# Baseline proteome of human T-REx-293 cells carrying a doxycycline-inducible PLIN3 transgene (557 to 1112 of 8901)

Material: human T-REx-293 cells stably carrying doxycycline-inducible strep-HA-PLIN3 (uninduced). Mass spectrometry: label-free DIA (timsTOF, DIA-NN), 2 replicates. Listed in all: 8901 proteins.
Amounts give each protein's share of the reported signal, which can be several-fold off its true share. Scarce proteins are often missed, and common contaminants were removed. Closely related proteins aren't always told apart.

symbol	amount (%)
FUBP1	0.039
TP53I11	0.039
DDT	0.039
TIMM23	0.038
NDUFV2	0.038
PSMA3	0.038
RBM14	0.038
YARS1	0.038
CORO1C	0.038
LTA4H	0.038
PSMB2	0.038
MARS1	0.038
CAD	0.038
PSMB4	0.038
TRA2A	0.038
ESD	0.038
CALU	0.038
PSMB6	0.037
NDUFA13	0.037
EMD	0.037
SF3A2	0.037
EIF3H	0.037
HINT3	0.037
DARS2	0.037
TRIP11	0.037
GSPT1/GSPT2	0.037
MCM5	0.037
NOP56	0.037
CTPS1	0.037
CDC37	0.037
TOMM40	0.037
BAG2	0.037
DDX1	0.036
PSMB1	0.036
GMPS	0.036
RPS15	0.036
GATD3	0.036
PSMD3	0.036
PSAT1	0.036
SF3A3	0.036
SARS1	0.036
MRPS34	0.036
LUC7L3	0.036
COA6	0.036
STT3A	0.036
PRPF8	0.036
EIF3D	0.036
RNPS1	0.036
HNRNPUL1	0.036
CAPZB	0.036
CMPK1	0.036
HDGFL2	0.035
TECR	0.035
GSR	0.035
PARK7	0.035
KDM7A	0.035
PFAS	0.035
NUP93	0.035
DDB1	0.035
ALDOC	0.035
H1-10	0.035
LMNB2	0.034
ARPC4	0.034
PDHA1	0.034
PSMC2	0.034
RDH11	0.034
FEN1	0.034
LRRC47	0.034
RO60	0.034
FARSA	0.034
HM13	0.034
FDPS	0.034
THRAP3	0.034
HADHA	0.034
LSM2	0.034
TMED10	0.034
GLUD1	0.034
PLXNA3	0.033
NPEPPS	0.033
EEF1E1	0.033
EIF3L	0.033
SCP2	0.033
TIMM44	0.033
PSMD2	0.033
EMG1	0.033
NSFL1C	0.033
EBP	0.033
SKP1	0.033
MRTO4	0.033
RTCB	0.033
NDUFA9	0.032
ACSS1	0.032
PABPC4	0.032
SSR3	0.032
TMX1	0.032
FARSB	0.032
EDC4	0.032
TPT1	0.032
COPB2	0.032
API5	0.032
ACTR1A	0.032
APEX1	0.032
PSMG1	0.032
VBP1	0.032
SAE1	0.031
RBM3	0.031
RPS27L	0.031
ELOC	0.031
DYNC2H1	0.031
PRMT5	0.031
VAMP2/VAMP3	0.031
UBE2L3	0.031
ACP1	0.031
RNPEP	0.031
MCM2	0.031
ECI1	0.031
MYL6	0.031
KIF5B	0.031
DCTN2	0.031
MOGS	0.031
RPL30	0.031
APMAP	0.031
EIF2S2	0.03
TFAM	0.03
PLS3	0.03
NSDHL	0.03
NDUFB10	0.03
UBE2M	0.03
SRSF10	0.03
TCOF1	0.03
GET3	0.03
STX7	0.03
SPTAN1	0.03
RRM1	0.03
SLC25A11	0.03
SDHA	0.029
OLA1	0.029
SAFB	0.029
WARS1	0.029
KARS1	0.029
CCDC124	0.029
FTSJ3	0.029
POLR2H	0.029
GCSH	0.029
ATP5ME	0.029
PSMA5	0.029
GLOD4	0.029
MIF	0.029
ZMPSTE24	0.029
ANXA6	0.029
HSD17B12	0.029
NDUFB9	0.029
VAMP3	0.029
HMGN1	0.029
EPB41L2	0.028
GNAS	0.028
NUDT5	0.028
PDCD6IP	0.028
ACAA2	0.028
CRKL	0.028
PFDN1	0.028
CHCHD3	0.028
RBM4B/RBM4	0.028
EIF3K	0.028
CHMP4B	0.028
CNDP2	0.028
UBA2	0.028
PSMD6	0.028
TBCA	0.028
CPNE3	0.028
ACO2	0.028
ATP5IF1	0.028
HADHB	0.028
ME2	0.028
UTRN	0.028
ALDH2	0.028
COPS7B	0.028
TFRC	0.028
RPL38	0.028
PRPF19	0.028
SF3B2	0.028
CPNE1	0.028
PDAP1	0.028
DDX18	0.028
HARS1	0.028
VPS35	0.028
RCN1	0.028
ADAR	0.028
GOT1	0.028
PES1	0.028
ALDH9A1	0.028
RPA1	0.027
ARL3	0.027
NAMPT	0.027
PSMC1	0.027
CSTB	0.027
NTMT1	0.027
DRG1	0.027
PNN	0.027
CCAR2	0.027
PSMD1	0.027
GPS1	0.027
EIF2S3/EIF2S3B	0.027
VPS26A	0.027
PAFAH1B1	0.027
TPD52L2	0.027
CKAP4	0.027
MPDU1	0.027
ACTL6A	0.027
DLST	0.027
SMC3	0.027
HDLBP	0.027
ABCF1	0.027
IRS4	0.027
CSNK2B	0.027
DYNLRB1	0.027
KPNA3	0.027
PSPC1	0.027
RAE1	0.027
MAOA	0.027
BLVRA	0.027
BTF3	0.027
NSA2	0.026
XRN2	0.026
PTPA	0.026
PDHB	0.026
RPL39/RPL39P5	0.026
CDC42	0.026
NAA50	0.026
TRIP13	0.026
ARCN1	0.026
GLRX3	0.026
EIF3J	0.026
GCN1	0.026
RBBP7	0.026
RAB18	0.026
CSDE1	0.026
ADSS2	0.026
EBNA1BP2	0.026
ATXN10	0.026
ARL1	0.026
DNAJC7	0.026
TMED9	0.026
ZNF326	0.026
SUMF2	0.026
TRRAP	0.026
SLC25A6	0.026
IDH3B	0.026
IPO7	0.026
SLC25A1	0.026
DDAH1	0.025
YTHDF2	0.025
CALM1/CALM2/CALM3	0.025
SULT1A1	0.025
NUP155	0.025
MAT2B	0.025
EPHX1	0.025
RAB14	0.025
SLC16A1	0.025
RAB35	0.025
PSMA2	0.025
TPR	0.025
DENR	0.025
LMAN2	0.025
LUC7L2	0.025
NUDT19	0.025
NOC2L	0.025
NDUFA8	0.025
MIA3	0.025
DDX23	0.025
H1-3	0.025
SEPTIN2	0.025
LAMP1	0.025
ADSL	0.025
SRSF4	0.025
ABRACL	0.025
MLEC	0.025
TMEM43	0.025
FKBP10	0.025
DKC1	0.025
PTMS	0.025
CIRBP	0.025
SACM1L	0.024
HMGCS1	0.024
TMED2	0.024
NUP205	0.024
PABPN1	0.024
VAT1	0.024
AKR1B1	0.024
RTN4	0.024
PPP5C	0.024
SRP9	0.024
CBR1	0.024
JPT2	0.024
RDX	0.024
CDC5L	0.024
LONP1	0.024
CBX5	0.024
RNH1	0.024
NEDD8	0.024
MCM6	0.024
AARS1	0.024
TUBB4A/TUBB/TUBB4B/…	0.024
RPF2	0.024
NOP16	0.024
SRRT	0.023
WDR18	0.023
ESPL1	0.023
CCDC86	0.023
NDUFS2	0.023
KRT19	0.023
RAB8A	0.023
ATAD3A	0.023
POLDIP2	0.023
MYG1	0.023
PGLS	0.023
ME1	0.023
PSMC6	0.023
EIF3M	0.023
UBAP2L	0.023
SLC25A13	0.023
ATP6V1A	0.023
RBM4	0.023
VRK1	0.023
DHX30	0.023
ALDH7A1	0.023
ACTR3	0.023
NARS1	0.023
USP5	0.023
PTPN11	0.023
MTA2	0.023
SMC1A	0.023
PSMB7	0.023
SAR1A	0.023
P3H1	0.023
TNPO1	0.023
RCN2	0.023
TPM1	0.023
HP1BP3	0.022
HADH	0.022
MTHFD1L	0.022
NAT10	0.022
CPSF6	0.022
PMPCA	0.022
RTN3	0.022
DBNL	0.022
SPTBN1	0.022
DSTN	0.022
SEC61A1	0.022
TBL3	0.022
ISYNA1	0.022
ARF4	0.022
PPIL1	0.022
ACADM	0.022
FDFT1	0.022
LGALS3BP	0.022
SLIRP	0.022
GNAI3	0.022
UHRF1	0.022
RTRAF	0.022
DDX56	0.022
HYOU1	0.022
TMEM109	0.022
RRP12	0.022
DDX46	0.022
EPPK1	0.022
GGCT	0.022
SNW1	0.022
DBN1	0.022
GNA11	0.022
SMARCA5	0.022
TMEM38B	0.022
PFDN6	0.022
CALCOCO2	0.022
CTNNBL1	0.022
HMGB3	0.022
PDS5A	0.022
AKR7A2	0.022
U2SURP	0.022
TXNL1	0.022
FH	0.022
YARS2	0.022
TXNDC12	0.022
NIFK	0.022
ARGLU1	0.022
EDF1	0.022
CNP	0.022
LSM8	0.022
RAB1A	0.022
LETM1	0.022
TFG	0.022
DNAJC8	0.022
TMEM97	0.022
FSCN1	0.021
PPIH	0.021
NDUFAF2	0.021
MRPL13	0.021
HEATR1	0.021
RAC1	0.021
LMAN1	0.021
TMX2	0.021
ERO1A	0.021
UBE2I	0.021
ATAD1	0.021
RAB2A	0.021
IDH1	0.021
DDX47	0.021
ADRM1	0.021
BYSL	0.021
ABCE1	0.021
USP39	0.021
CFAP45	0.021
RRP1	0.021
SF1	0.021
SRP19	0.021
KCTD12	0.021
IGF2BP3	0.021
PPP1CA	0.021
VPS29	0.021
DNMT1	0.021
GOLGB1	0.021
HDGF	0.021
PTBP2	0.021
PCNP	0.021
TSPAN3	0.021
EIF4E	0.021
LSM12	0.021
WDR77	0.021
MYDGF	0.021
HAT1	0.021
MDN1	0.021
MAGOHB	0.021
GRB2	0.021
CTSD	0.021
MYO18A	0.021
TOMM20	0.021
FKBP8	0.021
PGRMC2	0.021
OTUB1	0.021
AASDHPPT	0.021
CIAPIN1	0.021
AGK	0.021
PPAT	0.02
EIF4G2	0.02
POLR2E	0.02
NFATC2IP	0.02
SF3B6	0.02
FAM162A	0.02
RFC3	0.02
PPP1CB	0.02
RER1	0.02
EXOSC6	0.02
WBP11	0.02
PSMD7	0.02
VAPB	0.02
GNS	0.02
ATP2B1	0.02
PMPCB	0.02
TRIR	0.02
RAD50	0.02
VAPA	0.02
SARS2	0.02
BRI3BP	0.02
ISOC1	0.02
CARHSP1	0.02
HAGH	0.02
SCAMP3	0.02
NDUFS1	0.02
UQCRB	0.02
TACO1	0.02
ACAT2	0.02
PSMD4	0.02
ANP32E	0.02
HLA-A	0.02
ATP6V1G1	0.02
GTF2I	0.02
PYCR2	0.02
TP53	0.02
EIF5	0.02
COPB1	0.02
SRP68	0.02
ESYT1	0.02
CD63	0.02
IARS2	0.02
CYCS	0.02
PPP2R5C	0.02
PPM1G	0.02
NOMO1/NOMO2	0.02
PTRH2	0.02
HDAC2	0.02
GGH	0.02
RPL37	0.02
CHORDC1	0.02
INTS6	0.02
JUND	0.02
ATP6V1B2	0.02
TTLL12	0.02
CDK2	0.02
KPNA6	0.02
WDR3	0.02
PSME1	0.02
SRSF5	0.02
MCM4	0.02
CAPNS1	0.02
KTN1	0.02
COPS3	0.019
ACSL3	0.019
SIPA1L1	0.019
NHP2	0.019
NAXE	0.019
SLC7A5	0.019
SLC2A1	0.019
MRPS7	0.019
HEXB	0.019
GNL3	0.019
TLN1	0.019
UBE2K	0.019
MANF	0.019
EMC2	0.019
BAZ1B	0.019
SERPINB6	0.019
LYAR	0.019
KRR1	0.019
CNN3	0.019
PSMD13	0.019
DR1	0.019
NOC3L	0.019
DLAT	0.019
LARP1	0.019
DSG2	0.019
TIMM13	0.019
CFAP20	0.019
LAP3	0.019
TIMM17A	0.019
RAB21	0.019
ACOT9	0.019
MAP4	0.019
RHEB	0.019
RPA2	0.019
SELENOI	0.019
ALDH1B1	0.019
LIMA1	0.019
COIL	0.019
ENAH	0.019
PRKAA1	0.019
FTL	0.019
CD2BP2	0.019
MRPL19	0.019
PDCD6	0.019
POLDIP3	0.019
RBM28	0.019
GNAI2	0.019
THOC2	0.019
LRBA	0.019
STX8	0.019
KLC2	0.019